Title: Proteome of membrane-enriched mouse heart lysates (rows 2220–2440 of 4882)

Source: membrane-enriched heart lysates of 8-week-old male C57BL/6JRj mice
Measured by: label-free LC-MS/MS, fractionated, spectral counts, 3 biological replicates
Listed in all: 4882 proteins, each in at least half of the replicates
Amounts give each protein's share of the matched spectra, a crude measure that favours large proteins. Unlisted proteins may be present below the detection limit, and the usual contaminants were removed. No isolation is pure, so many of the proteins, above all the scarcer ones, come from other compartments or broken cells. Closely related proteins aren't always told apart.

2220. Pde2a, cGMP-dependent 3',5'-cyclic phosphodiesterase — 64 ppm, known location: cytoplasm and mitochondrion
2221. Abi1, Abl interactor 1 — 64 ppm, known location: cytoplasm and nucleus
2222. Rbpms, RNA-binding protein with multiple splicing — 64 ppm, known location: nucleus and cytoplasm
2223. Echdc1, Ethylmalonyl-CoA decarboxylase — 64 ppm, known location: cytoplasm and cytosol
2224. Exoc4, Exocyst complex component 4 — 64 ppm, known location: midbody and midbody ring
2225. Glrx5, Glutaredoxin-related protein 5, mitochondrial — 64 ppm, known location: mitochondrion
2226. Exoc7, Exocyst complex component 7 — 64 ppm, known location: cytoplasm and cytosol
2227. Cmc2, COX assembly mitochondrial protein 2 homolog — 64 ppm, known location: mitochondrion
2228. Exoc5, Exocyst complex component 5 — 64 ppm, known location: cytoplasm and midbody
2229. Ranbp1, Ran-specific GTPase-activating protein — 64 ppm
2230. Tmod1, Tropomodulin-1 — 63 ppm, known location: cytoplasm and cytoskeleton
2231. Manf, Mesencephalic astrocyte-derived neurotrophic factor — 63 ppm, known location: secreted and endoplasmic reticulum
2232. Rps28, Small ribosomal subunit protein eS28 — 63 ppm, known location: cytoplasm and cytosol
2233. Rtn3, Reticulon-3 — 63 ppm, known location: endoplasmic reticulum and Golgi
2234. F5, Coagulation factor V — 63 ppm, known location: secreted
2235. Pmm2, Phosphomannomutase 2 — 63 ppm, known location: cytoplasm
2236. Card19, Caspase recruitment domain-containing protein 19 — 63 ppm, known location: endoplasmic reticulum and mitochondrion
2237. Camk1, Calcium/calmodulin-dependent protein kinase type 1 — 63 ppm, known location: cytoplasm and nucleus
2238. Enah, Protein enabled homolog — 63 ppm, known location: cytoplasm and cytoskeleton
2239. Map2k1, Dual specificity mitogen-activated protein kinase kinase 1 — 63 ppm, known location: cytoplasm and cytoskeleton
2240. Miga2, Mitoguardin 2 — 63 ppm, known location: mitochondrion
2241. Coa3, Cytochrome c oxidase assembly factor 3 homolog, mitochondrial — 63 ppm, known location: mitochondrion
2242. Eif4h, Eukaryotic translation initiation factor 4H — 63 ppm, known location: cytoplasm and perinuclear region
2243. Vars2, Valine--tRNA ligase, mitochondrial — 63 ppm, known location: mitochondrion
2244. Stt3b, Dolichyl-diphosphooligosaccharide--protein glycosyltransferase subunit STT3B — 63 ppm, known location: endoplasmic reticulum
2245. Pigk, GPI-anchor transamidase — 63 ppm, known location: endoplasmic reticulum
2246. Arhgef1, Rho guanine nucleotide exchange factor 1 — 63 ppm, known location: cytoplasm and membrane
2247. Fxn, Frataxin, mitochondrial — 63 ppm, known location: mitochondrion and cytoplasm
2248. Fn3k, Fructosamine-3-kinase — 63 ppm
2249. Nap1l1, Nucleosome assembly protein 1-like 1 — 63 ppm, known location: nucleus and cytoplasm
2250. Gnai3, Guanine nucleotide-binding protein G(i) subunit alpha-3 — 63 ppm, known location: cytoplasm and cell membrane
2251. Srrm2, Serine/arginine repetitive matrix protein 2 — 63 ppm, known location: nucleus
2252. Lrba, Lipopolysaccharide-responsive and beige-like anchor protein — 62 ppm, known location: cell membrane and endoplasmic reticulum
2253. Hnrnpdl, Heterogeneous nuclear ribonucleoprotein D-like — 62 ppm, known location: nucleus and cytoplasm
2254. Srrt, Serrate RNA effector molecule homolog — 62 ppm, known location: nucleus and nucleoplasm
2255. Prkaa1, 5'-AMP-activated protein kinase catalytic subunit alpha-1 — 62 ppm, known location: cytoplasm and nucleus
2256. Q6PIU9, Uncharacterized protein FLJ45252 homolog — 62 ppm
2257. Twf1, Twinfilin-1 — 62 ppm, known location: cytoplasm and cytoskeleton
2258. Lgals3, Galectin-3 — 62 ppm, known location: cytoplasm and nucleus
2259. Papln, Papilin — 62 ppm, known location: secreted
2260. Pck2, Phosphoenolpyruvate carboxykinase [GTP], mitochondrial — 62 ppm, known location: mitochondrion
2261. Ikbip, Inhibitor of nuclear factor kappa-B kinase-interacting protein — 62 ppm, known location: endoplasmic reticulum
2262. Il6st, Interleukin-6 receptor subunit beta — 62 ppm, known location: cell membrane
2263. Hax1, HCLS1-associated protein X-1 — 62 ppm, known location: mitochondrion and endoplasmic reticulum
2264. Tmem177, Transmembrane protein 177 — 62 ppm, known location: mitochondrion
2265. Oga, Protein O-GlcNAcase — 62 ppm, known location: cytoplasm and nucleus
2266. Rpia, Ribose-5-phosphate isomerase — 62 ppm
2267. Kif13a, Kinesin-like protein KIF13A — 62 ppm, known location: Golgi and cytoplasm
2268. Krt19, Keratin, type I cytoskeletal 19 — 62 ppm
2269. Cd200, OX-2 membrane glycoprotein — 62 ppm, known location: cell membrane
2270. Ghdc, GH3 domain-containing protein — 62 ppm, known location: endoplasmic reticulum and nucleus
2271. Ppp2r5c, Serine/threonine-protein phosphatase 2A 56 kDa regulatory subunit gamma isoform — 62 ppm, known location: nucleus and chromosome
2272. Bola1, BolA-like protein 1 — 62 ppm, known location: mitochondrion
2273. Impa2, Inositol monophosphatase 2 — 62 ppm, known location: cytoplasm
2274. Niban2, Protein Niban 2 — 61 ppm, known location: cytoplasm and cytosol
2275. Ptpn1, Tyrosine-protein phosphatase non-receptor type 1 — 61 ppm, known location: endoplasmic reticulum
2276. Ptgs1, Prostaglandin G/H synthase 1 — 61 ppm, known location: microsome membrane and endoplasmic reticulum
2277. Tiprl, TIP41-like protein — 61 ppm, known location: cytoplasm
2278. Nt5c1a, Cytosolic 5'-nucleotidase 1A — 61 ppm, known location: cytoplasm
2279. Retreg1, Reticulophagy regulator 1 — 61 ppm, known location: Golgi and endoplasmic reticulum
2280. Lamp1, Lysosome-associated membrane glycoprotein 1 — 61 ppm, known location: lysosome and endosome membrane
2281. Nup35, Nucleoporin NUP35 — 61 ppm, known location: nucleus and nuclear pore complex
2282. Bri3bp, BRI3-binding protein — 61 ppm, known location: mitochondrion
2283. Ralgapb, Ral GTPase-activating protein subunit beta — 61 ppm
2284. Fbln1, Fibulin-1 — 61 ppm, known location: secreted and extracellular space
2285. Serpinf1, Pigment epithelium-derived factor — 61 ppm, known location: secreted and melanosome
2286. Abhd10, Palmitoyl-protein thioesterase ABHD10, mitochondrial — 61 ppm, known location: mitochondrion
2287. Ubr3, E3 ubiquitin-protein ligase UBR3 — 61 ppm, known location: membrane
2288. Ppp3r1, Calcineurin subunit B type 1 — 61 ppm, known location: cytoplasm and cytosol
2289. Coasy, Bifunctional coenzyme A synthase — 61 ppm, known location: cytoplasm and mitochondrion
2290. Itga8, Integrin alpha-8 — 61 ppm, known location: membrane and cell membrane
2291. Pisd, Phosphatidylserine decarboxylase proenzyme, mitochondrial — 61 ppm, known location: mitochondrion and cytoplasm
2292. Eif4e, Eukaryotic translation initiation factor 4E — 61 ppm, known location: cytoplasm and p-body
2293. Fam20b, Glycosaminoglycan xylosylkinase — 61 ppm, known location: Golgi
2294. C8a, Complement component C8 alpha chain — 61 ppm, known location: secreted and target cell membrane
2295. Ano6, Anoctamin-6 — 61 ppm, known location: cell membrane
2296. Tomm20, Mitochondrial import receptor subunit TOM20 homolog — 60 ppm, known location: mitochondrion
2297. Adgrf5, Adhesion G protein-coupled receptor F5 — 60 ppm, known location: cell membrane
2298. Cemip2, Cell surface hyaluronidase — 60 ppm, known location: cell membrane
2299. Timm8b, Mitochondrial import inner membrane translocase subunit Tim8 B — 60 ppm, known location: mitochondrion
2300. Chchd2, Coiled-coil-helix-coiled-coil-helix domain-containing protein 2 — 60 ppm, known location: nucleus and mitochondrion
2301. Ripor1, Rho family-interacting cell polarization regulator 1 — 60 ppm, known location: cytoplasm and Golgi
2302. Akt2, RAC-beta serine/threonine-protein kinase — 60 ppm, known location: cytoplasm and nucleus
2303. Ostf1, Osteoclast-stimulating factor 1 — 60 ppm, known location: cytoplasm
2304. Dnajb11, DnaJ homolog subfamily B member 11 — 60 ppm, known location: endoplasmic reticulum
2305. Tmem11, Transmembrane protein 11, mitochondrial — 60 ppm, known location: mitochondrion
2306. Nrbp1, Nuclear receptor-binding protein — 60 ppm, known location: cytoplasm and cell cortex
2307. Gatb, Glutamyl-tRNA(Gln) amidotransferase subunit B, mitochondrial — 60 ppm, known location: mitochondrion
2308. Gtpbp1, GTP-binding protein 1 — 60 ppm, known location: cytoplasm
2309. Gosr2, Golgi SNAP receptor complex member 2 — 60 ppm, known location: Golgi and endoplasmic reticulum
2310. Pkn1, Serine/threonine-protein kinase N1 — 60 ppm, known location: cytoplasm and nucleus
2311. Antxr2, Anthrax toxin receptor 2 — 60 ppm, known location: membrane
2312. Armc10, Armadillo repeat-containing protein 10 — 60 ppm, known location: endoplasmic reticulum and mitochondrion
2313. Tra2b, Transformer-2 protein homolog beta — 60 ppm, known location: nucleus
2314. Gstt1, Glutathione S-transferase theta-1 — 60 ppm, known location: cytoplasm and nucleus
2315. Dhx29, ATP-dependent RNA helicase DHX29 — 60 ppm, known location: cytoplasm
2316. Gdpd1, Lysophospholipase D GDPD1 — 59 ppm, known location: cytoplasm and membrane
2317. Uap1l1, UDP-N-acetylhexosamine pyrophosphorylase-like protein 1 — 59 ppm
2318. Mrpl58, Large ribosomal subunit protein mL62 — 59 ppm, known location: mitochondrion
2319. Nudt13, NAD(P)H pyrophosphatase NUDT13, mitochondrial — 59 ppm, known location: mitochondrion
2320. Cox15, Heme A synthase COX15 — 59 ppm, known location: mitochondrion
2321. Dkc1, H/ACA ribonucleoprotein complex subunit DKC1 — 59 ppm, known location: nucleus and nucleolus
2322. Lztfl1, Leucine zipper transcription factor-like protein 1 — 59 ppm, known location: cytoplasm
2323. Dnajc19, Mitochondrial import inner membrane translocase subunit TIM14 — 59 ppm, known location: mitochondrion
2324. Lpin1, Phosphatidate phosphatase LPIN1 — 59 ppm, known location: mitochondrion and cytoplasm
2325. Apoc1, Apolipoprotein C-I — 59 ppm, known location: secreted
2326. Bin2, Bridging integrator 2 — 59 ppm, known location: cytoplasm and cell projection
2327. Snx9, Sorting nexin-9 — 59 ppm, known location: cytoplasmic vesicle membrane and cell membrane
2328. Ube4a, Ubiquitin conjugation factor E4 A — 59 ppm, known location: cytoplasm
2329. Cebpzos, Protein CEBPZOS — 59 ppm, known location: mitochondrion
2330. Pcyt2, Ethanolamine-phosphate cytidylyltransferase — 59 ppm
2331. Nectin2, Nectin-2 — 59 ppm, known location: cell membrane
2332. Akr1b8, Aldose reductase-related protein 2 — 59 ppm, known location: cytoplasm
2333. Pdcd6, Programmed cell death protein 6 — 59 ppm, known location: endoplasmic reticulum and cytoplasmic vesicle
2334. Yes1, Tyrosine-protein kinase Yes — 58 ppm, known location: cell membrane and cytoplasm
2335. Rpl27a, Large ribosomal subunit protein uL15 — 58 ppm, known location: cytoplasm
2336. Alyref, THO complex subunit 4 — 58 ppm, known location: nucleus and cytoplasm
2337. Scfd2, Sec1 family domain-containing protein 2 — 58 ppm
2338. Atp11a, Phospholipid-transporting ATPase IH — 58 ppm, known location: cell membrane and early endosome
2339. Acyp1, Acylphosphatase-1 — 58 ppm
2340. Plcd3, 1-phosphatidylinositol 4,5-bisphosphate phosphodiesterase delta-3 — 58 ppm, known location: membrane and cytoplasm
2341. Rbm20, RNA-binding protein 20 — 58 ppm, known location: nucleus and cytoplasm
2342. Prkar2b, cAMP-dependent protein kinase type II-beta regulatory subunit — 58 ppm, known location: cytoplasm and cell membrane
2343. Phyh, Phytanoyl-CoA dioxygenase, peroxisomal — 58 ppm, known location: peroxisome
2344. Lrrc47, Leucine-rich repeat-containing protein 47 — 58 ppm
2345. Ist1, IST1 homolog — 58 ppm, known location: cytoplasmic vesicle and cytoplasm
2346. Seh1l, Nucleoporin SEH1 — 58 ppm, known location: chromosome and centromere
2347. Mat2a, S-adenosylmethionine synthase isoform type-2 — 58 ppm
2348. Bst2, Bone marrow stromal antigen 2 — 58 ppm, known location: Golgi and cell membrane
2349. Nif3l1, NIF3-like protein 1 — 58 ppm, known location: cytoplasm and nucleus
2350. Gnb3, Guanine nucleotide-binding protein G(I)/G(S)/G(T) subunit beta-3 — 58 ppm
2351. Pfdn2, Prefoldin subunit 2 — 58 ppm, known location: nucleus and cytoplasm
2352. Sncg, Gamma-synuclein — 58 ppm, known location: cytoplasm and perinuclear region
2353. Hscb, Iron-sulfur cluster co-chaperone protein HscB — 58 ppm, known location: cytoplasm and mitochondrion
2354. Rpl35a, Large ribosomal subunit protein eL33 — 58 ppm, known location: cytoplasm
2355. Faf1, FAS-associated factor 1 — 58 ppm, known location: nucleus
2356. Pnpo, Pyridoxine-5'-phosphate oxidase — 58 ppm
2357. Banf1, Barrier-to-autointegration factor — 58 ppm, known location: nucleus and chromosome
2358. Nckap1, Nck-associated protein 1 — 58 ppm, known location: cell membrane and cell projection
2359. Nubpl, Iron-sulfur cluster transfer protein NUBPL — 58 ppm, known location: mitochondrion
2360. Snrpd2, Small nuclear ribonucleoprotein Sm D2 — 58 ppm, known location: cytoplasm and cytosol
2361. Cd151, CD151 antigen — 57 ppm, known location: cell membrane
2362. Scrib, Protein scribble homolog — 57 ppm, known location: cell membrane and cell junction
2363. Snrpa1, U2 small nuclear ribonucleoprotein A' — 57 ppm, known location: nucleus
2364. Trim25, E3 ubiquitin/ISG15 ligase TRIM25 — 57 ppm, known location: cytoplasm and stress granule
2365. Lgals9, Galectin-9 — 57 ppm, known location: cytoplasm and nucleus
2366. Elob, Elongin-B — 57 ppm, known location: nucleus
2367. Cdc42ep1, Cdc42 effector protein 1 — 57 ppm, known location: endomembrane system and cytoplasm
2368. Txnip, Thioredoxin-interacting protein — 57 ppm, known location: cytoplasm
2369. Pdcd5, Programmed cell death protein 5 — 57 ppm
2370. Prrc1, Protein PRRC1 — 57 ppm, known location: Golgi and cytoplasm
2371. M6pr, Cation-dependent mannose-6-phosphate receptor — 57 ppm, known location: lysosome
2372. Art4, Ecto-ADP-ribosyltransferase 4 — 57 ppm, known location: membrane and cell membrane
2373. Magt1, Dolichyl-diphosphooligosaccharide--protein glycosyltransferase subunit MAGT1 — 57 ppm, known location: cell membrane and endoplasmic reticulum
2374. Sars2, Serine--tRNA ligase, mitochondrial — 57 ppm, known location: mitochondrion
2375. Fetub, Fetuin-B — 57 ppm, known location: secreted
2376. Mrpl41, Large ribosomal subunit protein mL41 — 57 ppm, known location: mitochondrion
2377. Metap1, Methionine aminopeptidase 1 — 57 ppm, known location: cytoplasm
2378. Klc4, Kinesin light chain 4 — 57 ppm, known location: cytoplasm and cytoskeleton
2379. Srsf10, Serine/arginine-rich splicing factor 10 — 57 ppm, known location: nucleus
2380. Ccdc93, Coiled-coil domain-containing protein 93 — 57 ppm, known location: early endosome
2381. Prorsd1, Prolyl-tRNA synthetase associated domain-containing protein 1 — 57 ppm
2382. Mycbp, c-Myc-binding protein — 57 ppm, known location: cytoplasm and nucleus
2383. Slc20a2, Sodium-dependent phosphate transporter 2 — 57 ppm, known location: cell membrane and apical cell membrane
2384. Stx8, Syntaxin-8 — 57 ppm, known location: membrane
2385. Fbxo6, F-box only protein 6 — 57 ppm, known location: cytoplasm
2386. Srsf7, Serine/arginine-rich splicing factor 7 — 57 ppm, known location: nucleus and cytoplasm
2387. Stx5, Syntaxin-5 — 57 ppm, known location: endoplasmic reticulum and Golgi
2388. Tcp11l2, T-complex protein 11-like protein 2 — 56 ppm, known location: cytoplasm and cytoskeleton
2389. Sod3, Extracellular superoxide dismutase [Cu-Zn] — 56 ppm, known location: secreted and extracellular space
2390. Creld1, Protein disulfide isomerase Creld1 — 56 ppm, known location: membrane
2391. Tesc, Calcineurin B homologous protein 3 — 56 ppm, known location: nucleus and cytoplasm
2392. Snrnp70, U1 small nuclear ribonucleoprotein 70 kDa — 56 ppm, known location: nucleus and nucleoplasm
2393. Fyn, Tyrosine-protein kinase Fyn — 56 ppm, known location: cytoplasm and nucleus
2394. Epdr1, Mammalian ependymin-related protein 1 — 56 ppm, known location: lysosome and secreted
2395. Arpc1a, Actin-related protein 2/3 complex subunit 1A — 56 ppm, known location: cytoplasm and cytoskeleton
2396. Cacybp, Calcyclin-binding protein — 56 ppm, known location: nucleus and cytoplasm
2397. Pds5b, Sister chromatid cohesion protein PDS5 homolog B — 56 ppm, known location: nucleus
2398. Bcas2, Pre-mRNA-splicing factor SPF27 — 56 ppm, known location: nucleus and nucleolus
2399. Slc4a3, Anion exchange protein 3 — 56 ppm, known location: cell membrane
2400. Gaa, Lysosomal alpha-glucosidase — 56 ppm, known location: lysosome
2401. Srgap2, SLIT-ROBO Rho GTPase-activating protein 2 — 56 ppm, known location: cell membrane and cell projection
2402. Abcg2, Broad substrate specificity ATP-binding cassette transporter ABCG2 — 56 ppm, known location: cell membrane and apical cell membrane
2403. Slc25a29, Mitochondrial basic amino acids transporter — 56 ppm, known location: mitochondrion
2404. Ilf2, Interleukin enhancer-binding factor 2 — 56 ppm, known location: nucleus and nucleolus
2405. Dusp23, Dual specificity protein phosphatase 23 — 56 ppm, known location: cytoplasm and cytosol
2406. Mcf2l, Guanine nucleotide exchange factor DBS — 56 ppm, known location: cytoplasm and cell membrane
2407. Iscu, Iron-sulfur cluster assembly enzyme ISCU — 56 ppm, known location: mitochondrion
2408. Dtymk, Thymidylate kinase — 56 ppm
2409. Abracl, Costars family protein ABRACL — 56 ppm
2410. Itm2b, Integral membrane protein 2B — 56 ppm, known location: Golgi and cell membrane
2411. Chordc1, Cysteine and histidine-rich domain-containing protein 1 — 56 ppm
2412. Mpz, Myelin protein P0 — 56 ppm, known location: cell membrane
2413. Gpsm1, G-protein-signaling modulator 1 — 56 ppm, known location: cytoplasm and cytosol
2414. Arpc4, Actin-related protein 2/3 complex subunit 4 — 56 ppm, known location: cytoplasm and cytoskeleton
2415. Cnpy2, Protein canopy homolog 2 — 56 ppm, known location: endoplasmic reticulum
2416. Mrpl23, Large ribosomal subunit protein uL23m — 56 ppm, known location: mitochondrion
2417. Isca2, Iron-sulfur cluster assembly 2 homolog, mitochondrial — 56 ppm, known location: mitochondrion
2418. Dnajc10, DnaJ homolog subfamily C member 10 — 55 ppm, known location: endoplasmic reticulum
2419. Emilin1, EMILIN-1 — 55 ppm, known location: secreted and extracellular space
2420. Ivns1abp, Influenza virus NS1A-binding protein homolog — 55 ppm, known location: cytoplasm and cytoskeleton
2421. Rragc, Ras-related GTP-binding protein C — 55 ppm, known location: cytoplasm and nucleus
2422. Abca9, ATP-binding cassette sub-family A member 9 — 55 ppm, known location: membrane
2423. Sdhaf2, Succinate dehydrogenase assembly factor 2, mitochondrial — 55 ppm, known location: mitochondrion
2424. Bnip3, BCL2/adenovirus E1B 19 kDa protein-interacting protein 3 — 55 ppm, known location: mitochondrion
2425. Acy3, N-acyl-aromatic-L-amino acid amidohydrolase (carboxylate-forming) — 55 ppm, known location: apical cell membrane and cytoplasm
2426. H3-3a/H3-5, Histone H3.3 — 55 ppm, known location: nucleus and chromosome
2427. Gpcpd1, Glycerophosphocholine phosphodiesterase GPCPD1 — 55 ppm, known location: cytoplasm and cytosol
2428. Parl, Presenilin-associated rhomboid-like protein, mitochondrial — 55 ppm, known location: mitochondrion and nucleus
2429. Stub1, E3 ubiquitin-protein ligase CHIP — 55 ppm, known location: cytoplasm and nucleus
2430. Neo1, Neogenin — 55 ppm, known location: cell membrane
2431. Lyrm4, LYR motif-containing protein 4 — 55 ppm, known location: mitochondrion and nucleus
2432. Mrpl55, Large ribosomal subunit protein mL55 — 55 ppm, known location: mitochondrion
2433. Ghitm, Growth hormone-inducible transmembrane protein — 55 ppm, known location: mitochondrion
2434. Aars2, Alanine--tRNA ligase, mitochondrial — 55 ppm, known location: mitochondrion
2435. Rhob, Rho-related GTP-binding protein RhoB — 55 ppm, known location: late endosome membrane and cell membrane
2436. Drg1, Developmentally-regulated GTP-binding protein 1 — 55 ppm, known location: nucleus and cytoplasm
2437. Hdhd5, Haloacid dehalogenase-like hydrolase domain-containing 5 — 55 ppm
2438. Osbpl11, Oxysterol-binding protein-related protein 11 — 54 ppm, known location: late endosome membrane and Golgi
2439. Chd2, Chromodomain-helicase-DNA-binding protein 2 — 54 ppm, known location: nucleus
2440. Marchf5, E3 ubiquitin-protein ligase MARCHF5 — 54 ppm, known location: mitochondrion and endoplasmic reticulum